== Plasma proteins of male Göttingen minipigs before total body irradiation ==

Heparinised blood was drawn from the jugular vein of conscious male Göttingen minipigs a few days before they received whole-body gamma irradiation, and plasma was prepared from it. Ethanol precipitation was used to reduce albumin before digestion and label-free LC-MS/MS. These baseline samples serve as each animal's own reference for later post-exposure time points.

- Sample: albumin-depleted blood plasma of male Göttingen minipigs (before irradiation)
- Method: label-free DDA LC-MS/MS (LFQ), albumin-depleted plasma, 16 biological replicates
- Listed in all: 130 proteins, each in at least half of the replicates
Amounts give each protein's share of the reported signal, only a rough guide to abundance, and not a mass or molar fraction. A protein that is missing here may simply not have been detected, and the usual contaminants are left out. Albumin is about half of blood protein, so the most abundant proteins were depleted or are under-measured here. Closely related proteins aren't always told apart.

rank	gene or accession	protein	share (%)	seen in
1	FGA	Fibrinogen alpha chain	12	16/16
2	FGG	Fibrinogen gamma chain	12	16/16
3	FGB	Fibrinogen beta chain	9.3	16/16
4	ALB	Albumin	8.8	16/16
5	TF	Serotransferrin	5.9	16/16
6	A0A287AP28	Ig-like domain-containing protein	4.3	16/16
7	F1STC5	Ig-like domain-containing protein	3.3	16/16
8	A2M	Alpha-2-macroglobulin	3.3	16/16
9	A0A8W4F8U6	Ig-like domain-containing protein	3.3	16/16
10	IGHM	Immunoglobulin heavy constant mu	2.9	16/16
11	P01846	Ig lambda chain C region	2.4	16/16
12	C3	Complement C3	2.3	16/16
13	LOC396685	Serpin domain-containing protein	2	16/16
14	PZP	Pregnancy zone protein	1.9	16/16
15	A0A8W4F6P2	Ig-like domain-containing protein	1.5	16/16
16	LOC106504545	Serpin domain-containing protein	1.1	15/16
17	A0A286ZUL8	Ig-like domain-containing protein	1.1	12/16
18	A0A8W4FJA1	Ig-like domain-containing protein	1.1	15/16
19	A0A286ZSX6	Ig-like domain-containing protein	1	16/16
20	LOC100153899	Serpin domain-containing protein	0.88	16/16
21	FN1	Fibronectin	0.86	16/16
22	ITIH1	Inter-alpha-trypsin inhibitor heavy chain H1	0.85	16/16
23	A0A075B7H9	Ig-like domain-containing protein	0.83	15/16
24	ITIH2	Inter-alpha-trypsin inhibitor heavy chain H2	0.76	16/16
25	LOC396684	Serpin domain-containing protein	0.71	16/16
26	SERPING1	Plasma protease C1 inhibitor	0.62	16/16
27	VTN	Vitronectin	0.61	16/16
28	CFH	Complement factor H	0.56	16/16
29	HRG	Histidine-rich glycoprotein	0.55	16/16
30	SERPINA1	Alpha-1-antitrypsin	0.55	16/16
31	CFB	Complement factor B	0.54	16/16
32	PLG	Plasminogen	0.53	16/16
33	AHSG	Alpha-2-HS-glycoprotein	0.46	16/16
34	SERPINA3-2	Alpha-1-antichymotrypsin 2	0.44	16/16
35	C4A	Complement C4A (Rodgers blood group)	0.44	16/16
36	C4BPA	Complement component 4 binding protein alpha	0.44	16/16
37	APOA1	Apolipoprotein A-I	0.43	16/16
38	APOH	Beta-2-glycoprotein 1	0.42	16/16
39	AMBP	Protein AMBP	0.41	15/16
40	A0A8W4FC15	Ig-like domain-containing protein	0.38	15/16
41	KNG1	Kininogen 1	0.33	16/16
42	APOB	Apolipoprotein B	0.31	16/16
43	A0A287AWQ8	Ig-like domain-containing protein	0.3	16/16
44	ITIH4	Inter-alpha-trypsin inhibitor heavy chain 4	0.3	16/16
45	SERPINC1	Antithrombin-III	0.26	16/16
46	HPX	Hemopexin	0.25	16/16
47	JCHAIN	Joining chain of multimeric IgA and IgM	0.24	15/16
48	APOE	Apolipoprotein E	0.23	16/16
49	ADIPOQ	Adiponectin	0.23	13/16
50	F2	Prothrombin	0.19	16/16
51	A0A075B7I6	Ig-like domain-containing protein	0.18	15/16
52	INHCA	Inhibitor of carbonic anhydrase	0.17	16/16
53	C5	Complement C5	0.16	16/16
54	CLU	Clusterin	0.16	16/16
55	GPX3	glutathione peroxidase	0.16	16/16
56	SERPIND1	Heparin cofactor 2	0.16	16/16
57	C9	Complement component C9	0.15	16/16
58	A1BG	Alpha-1-B glycoprotein	0.15	16/16
59	KLKB1	Kallikrein B1	0.14	16/16
60	CD5L	CD5 molecule like	0.13	15/16
61	SERPINF2	Serpin family F member 2	0.12	15/16
62	A0A287AA42	Ig-like domain-containing protein	0.12	14/16
63	APOR	Apolipoprotein R	0.12	16/16
64	HBB	Hemoglobin, beta	0.11	15/16
65	CFI	Complement factor I	0.11	15/16
66	C7	Complement C7	0.11	16/16
67	LOC106504547	Serpin domain-containing protein	0.11	14/16
68	I3L6U3	Uncharacterized protein	0.1	14/16
69	C1QB	Complement C1q B chain	0.1	16/16
70	C8G	Complement C8 gamma chain	0.1	15/16
71	SERPINF1	Serpin family F member 1	0.1	16/16
72	C6	Complement component C6	0.099	16/16
73	LOC110258312	Complement C1q and tumor necrosis factor-related protein 9A	0.098	15/16
74	APCS	Serum amyloid P-component	0.096	14/16
75	ITIH3	Inter-alpha-trypsin inhibitor heavy chain H3	0.096	16/16
76	CLEC3B	C-type lectin domain family 3 member B	0.091	15/16
77	PROS1	Vitamin K-dependent protein S	0.083	16/16
78	AGT	Angiotensinogen	0.079	16/16
79	A0A5G2QXT5	Ig-like domain-containing protein	0.079	16/16
80	LOC110258309	C1q domain-containing protein	0.074	13/16
81	C8A	Complement C8 alpha chain	0.066	16/16
82	C1QC	Complement C1q C chain	0.066	13/16
83	PON1	Paraoxonase	0.059	16/16
84	TTR	Transthyretin	0.057	9/16
85	A0A8W4FMI6	Ig-like domain-containing protein	0.055	12/16
86	C1QA	Complement C1q subcomponent subunit A	0.054	16/16
87	GSN	Gelsolin	0.052	16/16
88	C1S	Complement C1s subcomponent	0.052	16/16
89	C8B	Complement component C8 beta chain	0.05	16/16
90	CRP	C-reactive protein	0.05	11/16
91	F12	Coagulation factor XII	0.048	15/16
92	HP	Haptoglobin	0.046	10/16
93	PROC	Vitamin K-dependent protein C	0.046	16/16
94	FETUB	Fetuin B	0.043	16/16
95	SERPINA5	Plasma serine protease inhibitor preproprotein	0.042	16/16
96	MBL1	Mannose-binding protein A	0.039	8/16
97	VWF	von Willebrand factor	0.036	16/16
98	F13B	Coagulation factor XIII B chain	0.036	16/16
99	CPN1	Carboxypeptidase N catalytic chain	0.035	15/16
100	CP	ferroxidase	0.035	16/16
101	C1R	complement subcomponent C1r	0.035	16/16
102	C2	Complement C2	0.034	15/16
103	P12069	Lysozyme C-3	0.033	12/16
104	HBA	Hemoglobin subunit alpha	0.032	13/16
105	POSTN	Periostin	0.032	13/16
106	CPB2	Carboxypeptidase B2	0.03	16/16
107	C4BPB	Complement component 4 binding protein beta	0.03	10/16
108	A0A287ANX9	Ig-like domain-containing protein	0.03	16/16
109	F5	Coagulation factor V	0.028	16/16
110	HABP2	Hyaluronan binding protein 2	0.027	13/16
111	CFP	Complement factor properdin	0.026	14/16
112	THBS4	Thrombospondin 4	0.025	11/16
113	Serpina6	Corticosteroid-binding globulin	0.022	10/16
114	SERPINA7	Thyroxine-binding globulin	0.021	14/16
115	LUM	Lumican	0.021	12/16
116	F9	Coagulation factor IX	0.019	16/16
117	APOA4	Apolipoprotein A-IV	0.018	15/16
118	PLIN5	Perilipin-5	0.018	12/16
119	CPN2	Carboxypeptidase N subunit 2	0.018	14/16
120	QSOX1	Sulfhydryl oxidase	0.017	16/16
121	LOC110256000	Amine oxidase	0.017	10/16
122	LOC100517145	Complement C3	0.015	14/16
123	F1STC2	Ig-like domain-containing protein	0.015	11/16
124	ACTB	Actin, cytoplasmic 1	0.015	12/16
125	F13A1	Coagulation factor XIII A chain	0.013	10/16
126	LDHB	L-lactate dehydrogenase B chain	0.0088	12/16
127	ECM1	Extracellular matrix protein 1	0.0078	9/16
128	ADAMTS13	ADAM metallopeptidase with thrombospondin type 1 motif 13	0.0075	12/16
129	IGFALS	Acid-labile subunit	0.0075	9/16
130	FGL1	Fibrinogen like 1	0.0064	9/16

The three fibrinogen chains, residual albumin and serotransferrin lead the list, followed by immunoglobulins, alpha-2-macroglobulin and complement C3, as expected for plasma. Albumin is still prominent despite the depletion step. Many pig antibody chains carry only the generic annotation 'Ig-like domain-containing protein'.